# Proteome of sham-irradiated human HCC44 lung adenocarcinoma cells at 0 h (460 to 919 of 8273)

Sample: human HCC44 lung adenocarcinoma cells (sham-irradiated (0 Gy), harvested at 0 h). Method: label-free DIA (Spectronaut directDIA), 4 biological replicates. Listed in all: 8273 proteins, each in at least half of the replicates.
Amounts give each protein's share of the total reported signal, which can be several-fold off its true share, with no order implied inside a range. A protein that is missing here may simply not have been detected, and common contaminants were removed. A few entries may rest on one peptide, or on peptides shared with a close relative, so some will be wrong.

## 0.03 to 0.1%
symbol	name
A0A1W2PNV4	Actin-related protein 2/3 complex subunit 1A
ABCE1	ATP-binding cassette sub-family E member 1
ACLY	ATP-citrate synthase
ACOT1	Acyl-coenzyme A thioesterase 1
ACTN4	Alpha-actinin-4
ACTR2	Actin-related protein 2
ACTR3	Actin-related protein 3
AGPS	Alkyldihydroxyacetonephosphate synthase, peroxisomal
AHCY	Adenosylhomocysteinase
ALDOC	Fructose-bisphosphate aldolase C
ANXA4	Annexin A4
ANXA7	Annexin A7
AP2A2	AP-2 complex subunit alpha-2
AP2M1	AP-2 complex subunit mu
AP2S1	AP complex subunit sigma
API5	Apoptosis inhibitor 5
ARF6	ADP-ribosylation factor 6
ARPC2	Actin-related protein 2/3 complex subunit 2
ARPC3	Actin-related protein 2/3 complex subunit 3
ARPC5	Actin-related protein 2/3 complex subunit 5
ATP5MF-PTCD1	ATP5MF-PTCD1 readthrough
BZW1	eIF5-mimic protein 2
CALD1	Caldesmon
CAPZB	F-actin-capping protein subunit beta
CAV1	Caveolin-1
CAVIN1	Caveolae-associated protein 1
CD59	CD59 glycoprotein
CDC42	Cell division control protein 42 homolog
CDK1	Cyclin-dependent kinase 1
COL7A1	Collagen alpha-1(VII) chain
COTL1	Coactosin-like protein
CPSF7	Cleavage and polyadenylation specificity factor subunit 7
CPT1A	Carnitine O-palmitoyltransferase 1, liver isoform
CSDE1	Cold shock domain-containing protein E1
CTSC	Dipeptidyl peptidase 1
CTTN	Src substrate cortactin
CYB5R3	NADH-cytochrome b5 reductase 3
DAP3	Small ribosomal subunit protein mS29
DDX21	Nucleolar RNA helicase 2
DDX39A	ATP-dependent RNA helicase DDX39A
DDX3X	ATP-dependent RNA helicase DDX3X
DHRS4	Dehydrogenase/reductase SDR family member 4
EEF1B2	Elongation factor 1-beta
EHD4	EH domain-containing protein 4
EIF3CL/EIF3C	Eukaryotic translation initiation factor 3 subunit C-like protein
EIF3I	Eukaryotic translation initiation factor 3 subunit I
EIF4G1	Eukaryotic translation initiation factor 4 gamma 1
EIF4G2	Eukaryotic translation initiation factor 4 gamma 2
EIF5	Eukaryotic translation initiation factor 5
ELAVL1	ELAV-like protein 1
EPHA2	Ephrin type-A receptor 2
EPHX1	Epoxide hydrolase 1
FH	Fumarate hydratase, mitochondrial
FKBP3	Peptidyl-prolyl cis-trans isomerase FKBP3
GLG1	Golgi apparatus protein 1
GNAI1	Guanine nucleotide-binding protein G(i) subunit alpha-1
GNAI3	Guanine nucleotide-binding protein G(i) subunit alpha-3
GPD2	Glycerol-3-phosphate dehydrogenase, mitochondrial
HMGB3	High mobility group protein B3
HNRNPDL	Heterogeneous nuclear ribonucleoprotein D-like
HSD17B10	3-hydroxyacyl-CoA dehydrogenase type-2
ICAM1	Intercellular adhesion molecule 1
IDH2	Isocitrate dehydrogenase [NADP], mitochondrial
IDH3A	Isocitrate dehydrogenase [NAD] subunit alpha, mitochondrial
IGF2R	Cation-independent mannose-6-phosphate receptor
IQGAP1	Ras GTPase-activating-like protein IQGAP1
KARS1	Lysine--tRNA ligase
LASP1	LIM and SH3 domain protein 1
LBR	Delta(14)-sterol reductase LBR
LMAN1	Protein ERGIC-53
MAP1LC3B2/MAP1LC3B	Microtubule-associated protein 1 light chain 3 beta 2
MAP4	Microtubule-associated protein
MAPRE1	Microtubule-associated protein RP/EB family member 1
MATR3	Matrin-3
MLEC	Malectin
MRPL19	Large ribosomal subunit protein bL19m
MRPL37	Large ribosomal subunit protein mL37
MRPL38	Large ribosomal subunit protein mL38
MRPS16	Small ribosomal subunit protein bS16m
MRPS27	Small ribosomal subunit protein mS27
MRPS28	Small ribosomal subunit protein bS1m
MTDH	Protein LYRIC
MTHFD1L	Monofunctional C1-tetrahydrofolate synthase, mitochondrial
NAMPT	Nicotinamide phosphoribosyltransferase
NCLN	BOS complex subunit NCLN
NDUFA10	NADH dehydrogenase [ubiquinone] 1 alpha subcomplex subunit 10, mitochondrial
NDUFA4	Cytochrome c oxidase subunit NDUFA4
NDUFA8	NADH dehydrogenase [ubiquinone] 1 alpha subcomplex subunit 8
NDUFB4	NADH dehydrogenase [ubiquinone] 1 beta subcomplex subunit 4
NDUFC2	NADH dehydrogenase [ubiquinone] 1 subunit C2
NDUFS1	NADH-ubiquinone oxidoreductase 75 kDa subunit, mitochondrial
NDUFS3	NADH dehydrogenase [ubiquinone] iron-sulfur protein 3, mitochondrial
NSUN2	RNA cytosine C(5)-methyltransferase NSUN2
NUDT21	Cleavage and polyadenylation specificity factor subunit 5
OPA1	Dynamin-like GTPase OPA1, mitochondrial
PDHA1	Pyruvate dehydrogenase E1 component subunit alpha, somatic form, mitochondrial
PDLIM5	PDZ and LIM domain protein 5
PDLIM7	PDZ and LIM domain protein 7
PGK1	Phosphoglycerate kinase 1
PLOD2	Procollagen-lysine,2-oxoglutarate 5-dioxygenase 2
PMPCA	Mitochondrial-processing peptidase subunit alpha
PSMA1	Proteasome subunit alpha type-1
PTCD3	Small ribosomal subunit protein mS39
QKI	KH domain-containing RNA-binding protein QKI
RAB14	Ras-related protein Rab-14
RAB6A	Ras-related protein Rab-6A
RALB	Ras-related protein Ral-B
RANGAP1	Ran GTPase-activating protein 1
RBM12	RNA-binding protein 12
RHOA	Transforming protein RhoA
RRAS2	Ras-related protein R-Ras2
RTRAF	RNA transcription, translation and transport factor protein
S100A13	Protein S100-A13
SAMM50	Sorting and assembly machinery component 50 homolog
SCP2	Sterol carrier protein 2
SDHB	Succinate dehydrogenase [ubiquinone] iron-sulfur subunit, mitochondrial
SEPTIN2	Septin-2
SERPING1	Plasma protease C1 inhibitor
SF3B2	Splicing factor 3B subunit 2
SLC25A12	Electrogenic aspartate/glutamate antiporter SLC25A12, mitochondrial
SLC35B2	Adenosine 3'-phospho 5'-phosphosulfate transporter 1
SRRM2	Serine/arginine repetitive matrix protein 2
SSR4	Translocon-associated protein subunit delta
SUCLG1	Succinate--CoA ligase [ADP/GDP-forming] subunit alpha, mitochondrial
TALDO1	Transaldolase
TAPBP	Tapasin
TARDBP	TAR DNA-binding protein 43
TIMM44	Mitochondrial import inner membrane translocase subunit TIM44
TIMM9	Mitochondrial import inner membrane translocase subunit Tim9
TMED10	Transmembrane emp24 domain-containing protein 10
TMED9	Transmembrane emp24 domain-containing protein 9
TPM1	Tropomyosin alpha-1 chain
TRIM28	Transcription intermediary factor 1-beta
TTN	Titin
TUBB1	Tubulin beta-1 chain
TXNRD1	Thioredoxin reductase 1, cytoplasmic
UBAP2L	Ubiquitin-associated protein 2-like
UBE2N	Ubiquitin-conjugating enzyme E2 N
UGGT1	UDP-glucose:glycoprotein glucosyltransferase 1
YRDC	Threonylcarbamoyl-AMP synthase
ZNF185	Zinc finger protein 185

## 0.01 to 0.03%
gene	description
ABCC1	Multidrug resistance-associated protein 1
ACAT1	Acetyl-CoA acetyltransferase, mitochondrial
ACO2	Aconitate hydratase, mitochondrial
ACOT9	Acyl-coenzyme A thioesterase 9, mitochondrial
ACSL3	Fatty acid CoA ligase Acsl3
ACTR3B	Actin-related protein 3B
ADAM10	Disintegrin and metalloproteinase domain-containing protein 10
AGK	Acylglycerol kinase, mitochondrial
AHSA1	Activator of 90 kDa heat shock protein ATPase homolog 1
AK4	Adenylate kinase 4, mitochondrial
ALDH1B1	Aldehyde dehydrogenase X, mitochondrial
ALYREF	THO complex subunit 4
ANLN	Anillin
ANP32A	Acidic leucine-rich nuclear phosphoprotein 32 family member A
APRT	Adenine phosphoribosyltransferase
ARF1	ADP-ribosylation factor 1
ARL8B	ADP-ribosylation factor-like protein 8B
ATL3	Atlastin-3
ATP2A3	Sarcoplasmic/endoplasmic reticulum calcium ATPase 3
ATP2B1	Plasma membrane calcium-transporting ATPase 1
ATP5F1E/ATP5F1EP2	ATP synthase F(1) complex subunit epsilon, mitochondrial
ATP5PF	ATP synthase peripheral stalk subunit F6, mitochondrial
ATP6AP1	V-type proton ATPase subunit S1
B2M	Beta-2-microglobulin
BCAT2	Branched-chain-amino-acid aminotransferase, mitochondrial
BCL2L2	Bcl-2-like protein 2
BZW2	eIF5-mimic protein 1
C1QBP	Complement component 1 Q subcomponent-binding protein, mitochondrial
CACYBP	Calcyclin-binding protein
CAD	Multifunctional protein CAD
CAND1	Cullin-associated NEDD8-dissociated protein 1
CCAR1	Cell division cycle and apoptosis regulator protein 1
CCN1	CCN family member 1
CCT6B	T-complex protein 1 subunit zeta-2
CDCP1	CUB domain-containing protein 1
CEP72	Centrosomal protein of 72 kDa
CERS2	Ceramide synthase 2
CHCHD2	Coiled-coil-helix-coiled-coil-helix domain-containing protein 2
CISD2	CDGSH iron-sulfur domain-containing protein 2
CLPTM1	Putative lipid scramblase CLPTM1
CLPX	ATP-dependent clpX-like chaperone, mitochondrial
CLTA	Clathrin light chain A
CNBP	CCHC-type zinc finger nucleic acid binding protein
CNP	2',3'-cyclic-nucleotide 3'-phosphodiesterase
CNPY2	Protein canopy homolog 2
COL6A1	Collagen alpha-1(VI) chain
COMT	Catechol O-methyltransferase
CORO1C	Coronin-1C
CORO7	Coronin-7
COX7A2	Cytochrome c oxidase subunit 7A2, mitochondrial
CPD	Carboxypeptidase D
CPNE3	Copine-3
CPSF6	Cleavage and polyadenylation specificity factor subunit 6
CRTAP	Cartilage-associated protein
CRYZ	Quinone oxidoreductase
CSTF2	Cleavage stimulation factor subunit 2
CTSZ	Cathepsin Z
CYB5B	Cytochrome b5 type B
DARS1	Aspartate--tRNA ligase, cytoplasmic
DARS2	Aspartate--tRNA ligase, mitochondrial
DDX42	ATP-dependent RNA helicase DDX42
DDX46	Probable ATP-dependent RNA helicase DDX46
DEK	Protein DEK
DHCR24	Delta(24)-sterol reductase
DHX30	ATP-dependent RNA helicase DHX30
DNAJA2	DnaJ homolog subfamily A member 2
DNAJA3	DnaJ homolog subfamily A member 3, mitochondrial
DNAJB11	DnaJ homolog subfamily B member 11
DNAJC11	DnaJ homolog subfamily C member 11
DNM2	Dynamin-2
DNMT1	DNA (cytosine-5)-methyltransferase 1
DOCK4	Dedicator of cytokinesis protein 4
DRG1	Developmentally-regulated GTP-binding protein 1
DSG2	Desmoglein-2
DYNLRB1	Dynein light chain roadblock-type 1
ECI2	Enoyl-CoA delta isomerase 2
EGFR	Epidermal growth factor receptor
EHD1	EH domain-containing protein 1
EIF2A	Eukaryotic translation initiation factor 2A
EIF2S2	Eukaryotic translation initiation factor 2 subunit 2
EIF3A	Eukaryotic translation initiation factor 3 subunit A
EIF3B	Eukaryotic translation initiation factor 3 subunit B
EIF3D	Eukaryotic translation initiation factor 3 subunit D
EIF3E	Eukaryotic translation initiation factor 3 subunit E
EIF3L	Eukaryotic translation initiation factor 3 subunit L
EIF4B	Eukaryotic translation initiation factor 4B
ELOB	Elongin-B
EMC1	ER membrane protein complex subunit 1
EMD	Emerin
ENAH	Protein enabled homolog
ERAL1	GTPase Era, mitochondrial
ESYT1	Extended synaptotagmin-1
EWSR1	RNA-binding protein EWS
FAM162A	Protein FAM162A
FAM3C	Protein FAM3C
FARSA	Phenylalanine--tRNA ligase alpha subunit
FASTKD2	FAST kinase domain-containing protein 2, mitochondrial
FBL	rRNA 2'-O-methyltransferase fibrillarin
FSCN1	Fascin
FXR1	RNA-binding protein FXR1
G6PD	Glucose-6-phosphate 1-dehydrogenase
GARS1	Glycine--tRNA ligase
GART	Trifunctional purine biosynthetic protein adenosine-3
GCN1	Stalled ribosome sensor GCN1
GDI2	Rab GDP dissociation inhibitor beta
GNA11	Guanine nucleotide-binding protein subunit alpha-11
GOLM1	Golgi membrane protein 1
GPI	Glucose-6-phosphate isomerase
H2AC4/H2AC25	Histone H2A type 1-B/E
H3BNC9	Small ribosomal subunit protein eS17
HADH	Hydroxyacyl-coenzyme A dehydrogenase, mitochondrial
HARS1	Histidine--tRNA ligase, cytoplasmic
HCFC1	Host cell factor 1
HEXB	Beta-hexosaminidase subunit beta
HINT1	Adenosine 5'-monophosphoramidase HINT1
HLA-C	HLA class I histocompatibility antigen, C alpha chain
HM13	Signal peptide peptidase
HMGB1	High mobility group protein B1
HMGB2	High mobility group protein B2
HNRNPA1	Heterogeneous nuclear ribonucleoprotein A1
HNRNPAB	Heterogeneous nuclear ribonucleoprotein A/B
HPCAL1	Hippocalcin-like protein 1
HTATIP2	Protein HTATIP2
IARS1	Isoleucine--tRNA ligase, cytoplasmic
IARS2	Isoleucine--tRNA ligase, mitochondrial
IER3IP1	Immediate early response 3-interacting protein 1
IGF2BP3	Insulin-like growth factor 2 mRNA-binding protein 3
IKBIP	Inhibitor of nuclear factor kappa-B kinase-interacting protein
IMPDH	Inosine-5'-monophosphate dehydrogenase
IPO5	Importin-5
ITGA5	Integrin alpha-5
ITGAV	Integrin alpha-V
IVD	Isovaleryl-CoA dehydrogenase, mitochondrial
JUP	Junction plakoglobin
KIDINS220	Kinase D-interacting substrate of 220 kDa
KPNA2	Importin subunit alpha-1
LAMB1	Laminin subunit beta-1
LETM1	Mitochondrial proton/calcium exchanger protein
LIMA1	LIM domain and actin-binding protein 1
LMNB1	Lamin-B1
LMNB2	Lamin-B2
MACF1	Microtubule actin crosslinking factor 1
MAGT1	Dolichyl-diphosphooligosaccharide--protein glycosyltransferase subunit MAGT1
MANF	Mesencephalic astrocyte-derived neurotrophic factor
MARS1	Methionine--tRNA ligase, cytoplasmic
MBNL1	Muscleblind-like protein 1
MBOAT7	Membrane-bound acylglycerophosphatidylinositol O-acyltransferase MBOAT7
MCAM	Cell surface glycoprotein MUC18
MCM3	DNA replication licensing factor MCM3
MCM5	DNA replication licensing factor MCM5
MCM7	DNA replication licensing factor MCM7
MESD	LRP chaperone MESD
MGST2	Microsomal glutathione S-transferase 2
MLKL	Mixed lineage kinase domain-like protein
MRPL1	Large ribosomal subunit protein uL1m
MRPL11	Large ribosomal subunit protein uL11m
MRPL13	Large ribosomal subunit protein uL13m
MRPL15	Large ribosomal subunit protein uL15m
MRPL18	Large ribosomal subunit protein uL18m
MRPL21	Large ribosomal subunit protein bL21m
MRPL23	Large ribosomal subunit protein uL23m
MRPL24	Large ribosomal subunit protein uL24m
MRPL3	Large ribosomal subunit protein uL3m
MRPL39	Large ribosomal subunit protein mL39
MRPL41	Large ribosomal subunit protein mL41
MRPL43	Large ribosomal subunit protein mL43
MRPL9	Large ribosomal subunit protein bL9m
MRPS22	Small ribosomal subunit protein mS22
MRPS23	Small ribosomal subunit protein mS23
MRPS31	Small ribosomal subunit protein mS31
MRPS5	Small ribosomal subunit protein uS5m
MRRF	Ribosome-recycling factor, mitochondrial
MT-CO2	Cytochrome c oxidase subunit 2
MTA2	Metastasis-associated protein MTA2
MTHFR	Methylenetetrahydrofolate reductase (NADPH)
MYDGF	Myeloid-derived growth factor
MYL12B/MYL12A	Myosin regulatory light chain 12B
NARS1	Asparagine--tRNA ligase, cytoplasmic
NDUFA13	NADH dehydrogenase [ubiquinone] 1 alpha subcomplex subunit 13
NDUFAF2	NADH dehydrogenase [ubiquinone] 1 alpha subcomplex assembly factor 2
NDUFB10	NADH dehydrogenase [ubiquinone] 1 beta subcomplex subunit 10
NDUFB3	NADH dehydrogenase [ubiquinone] 1 beta subcomplex subunit 3
NDUFB7	NADH dehydrogenase [ubiquinone] 1 beta subcomplex subunit 7
NDUFS2	NADH dehydrogenase [ubiquinone] iron-sulfur protein 2, mitochondrial
NDUFS7	NADH dehydrogenase [ubiquinone] iron-sulfur protein 7, mitochondrial
NDUFV1	NADH dehydrogenase [ubiquinone] flavoprotein 1, mitochondrial
NDUFV2	NADH dehydrogenase [ubiquinone] flavoprotein 2, mitochondrial
NOC2L	Nucleolar complex protein 2 homolog
NRAS	GTPase NRas
NSDHL	Sterol-4-alpha-carboxylate 3-dehydrogenase, decarboxylating
NSF	Vesicle-fusing ATPase
NT5E	5'-nucleotidase
NUDC	Nuclear migration protein nudC
NUP155	Nuclear pore complex protein Nup155
NUP93	Nuclear pore complex protein Nup93
OCIAD1	OCIA domain-containing protein 1
OCIAD2	OCIA domain-containing protein 2
OPA3	Optic atrophy 3 protein
OXCT1	Succinyl-CoA:3-ketoacid coenzyme A transferase 1, mitochondrial
OXSR1	Serine/threonine-protein kinase OSR1
P4HA1	Prolyl 4-hydroxylase subunit alpha-1
PACSIN2	Protein kinase C and casein kinase substrate in neurons protein 2
PC	Pyruvate carboxylase, mitochondrial
PCNA	Proliferating cell nuclear antigen
PCYOX1	Prenylcysteine oxidase 1
PDLIM4	PDZ and LIM domain protein 4
PEBP1	Phosphatidylethanolamine-binding protein 1
PICALM	Phosphatidylinositol-binding clathrin assembly protein
PODXL	Podocalyxin
POLDIP2	Polymerase delta-interacting protein 2
PON2	Paraoxonase
POR	NADPH--cytochrome P450 reductase
PPP2R1A	Serine/threonine-protein phosphatase 2A 65 kDa regulatory subunit A alpha isoform
PRKAR2A	cAMP-dependent protein kinase type II-alpha regulatory subunit
PROCR	Endothelial protein C receptor
PRPF19	Pre-mRNA-processing factor 19
PSMA7	Proteasome subunit alpha type-7
PSMB1	Proteasome subunit beta type-1
PSMB4	Proteasome subunit beta type-4
PSMB6	Proteasome subunit beta type-6
PSMC1	26S proteasome regulatory subunit 4
PSMD2	26S proteasome non-ATPase regulatory subunit 2
PSME1	Proteasome activator complex subunit 1
PTGES2	Prostaglandin E synthase 2
PTGES3	Prostaglandin E synthase 3
PTPN1	Tyrosine-protein phosphatase non-receptor type 1
PVR	PVR cell adhesion molecule
RAB10	Ras-related protein Rab-10
RAB21	Ras-related protein Rab-21
RAB31	Ras-related protein Rab-31
RAB8A	Ras-related protein Rab-8A
RAB8B	Ras-related protein Rab-8B
RAD23B	UV excision repair protein RAD23 homolog B
RALY	RNA-binding protein Raly
RARS1	Arginine--tRNA ligase, cytoplasmic
RDH13	Retinol dehydrogenase 13
RPL35	Large ribosomal subunit protein uL29
RPL36AL	Ribosomal protein eL42-like
RPL37A	Large ribosomal subunit protein eL43
RPS24	Small ribosomal subunit protein eS24
RPS27	Small ribosomal subunit protein eS27
SARS1	Serine--tRNA ligase, cytoplasmic
SBDS	Ribosome maturation protein SBDS
SCARB1	Scavenger receptor class B member 1
SCCPDH	Saccharopine dehydrogenase-like oxidoreductase
SDF4	45 kDa calcium-binding protein
SEC31A	SEC31 homolog A, COPII coat complex component
SEC63	Translocation protein SEC63 homolog
SEPTIN11	Septin-11
SET	Protein SET
SF1	Splicing factor 1
SF3B3	Splicing factor 3B subunit 3
SIGMAR1	Sigma non-opioid intracellular receptor 1
SLC16A1	Monocarboxylate transporter 1
SLC25A1	Tricarboxylate transport protein, mitochondrial
SLC25A22	Mitochondrial glutamate carrier 1
SLC7A11	Cystine/glutamate transporter
SMC2	Structural maintenance of chromosomes protein 2
SMC4	Structural maintenance of chromosomes protein 4
SMCHD1	Structural maintenance of chromosomes flexible hinge domain-containing protein 1
SNRNP70	U1 small nuclear ribonucleoprotein 70 kDa
SNRPA	U1 small nuclear ribonucleoprotein A
SNRPB/SNRPN	Small nuclear ribonucleoprotein-associated proteins B and B'
SNRPB2	U2 small nuclear ribonucleoprotein B''
SNRPD1	Small nuclear ribonucleoprotein Sm D1
SNRPD3	Small nuclear ribonucleoprotein Sm D3
SNTB2	Beta-2-syntrophin
SNX3	Sorting nexin-3
SPCS3	Signal peptidase complex subunit 3
SPTLC1	Serine palmitoyltransferase long chain base subunit 1
SQOR	Sulfide:quinone oxidoreductase, mitochondrial
SRP14	Signal recognition particle 14 kDa protein
SRP9	Signal recognition particle 9 kDa protein
SRPRA	Signal recognition particle receptor subunit alpha
SRSF2	Serine/arginine-rich splicing factor 2
SRSF7	Serine/arginine-rich splicing factor 7
STIP1	Stress-induced-phosphoprotein 1
STRAP	Serine-threonine kinase receptor-associated protein
SUCLA2	Succinate--CoA ligase [ADP-forming] subunit beta, mitochondrial
SUMO1	Small ubiquitin-related modifier 1
SYNGR2	Synaptogyrin-2
SYNJ2BP-COX16	Cytochrome c oxidase assembly protein COX16 homolog, mitochondrial
TAGLN3	Transgelin-3
TAP2	ABC-type antigen peptide transporter
TCERG1	Transcription elongation regulator 1
TFB1M	Dimethyladenosine transferase 1, mitochondrial
TFB2M	Dimethyladenosine transferase 2, mitochondrial
TIA1	Cytotoxic granule associated RNA binding protein TIA1
TLN1	Talin-1
TM9SF3	Transmembrane 9 superfamily member 3
TM9SF4	Transmembrane 9 superfamily member 4
TMEM123	Porimin
TMEM167A	Protein kish-A
TMEM168	Transmembrane protein 168
TMEM192	Transmembrane protein 192
TMEM258	Dolichyl-diphosphooligosaccharide--protein glycosyltransferase subunit TMEM258
TMEM43	Transmembrane protein 43
TMEM97	Sigma intracellular receptor 2
TOMM20	Mitochondrial import receptor subunit TOM20 homolog
TOMM34	Mitochondrial import receptor subunit TOM34
TOP1	DNA topoisomerase 1
TOP1MT	DNA topoisomerase I, mitochondrial
TPP1	Tripeptidyl-peptidase 1
TSPAN13	Tetraspanin-13
TSPO	Translocator protein
U2AF2	Splicing factor U2AF 65 kDa subunit
UBE2I	SUMO-conjugating enzyme UBC9
UFL1	E3 UFM1-protein ligase 1
UPF1	Regulator of nonsense transcripts 1
UQCRH	Cytochrome b-c1 complex subunit 6, mitochondrial
VASP	Vasodilator-stimulated phosphoprotein
VCL	Vinculin
VDAC3	Non-selective voltage-gated ion channel VDAC3
VRK1	Serine/threonine-protein kinase VRK1
WDR1	WD repeat-containing protein 1
XPO5	Exportin-5
YES1	Tyrosine-protein kinase Yes
YWHAG	14-3-3 protein gamma
ZFYVE19	Abscission/NoCut checkpoint regulator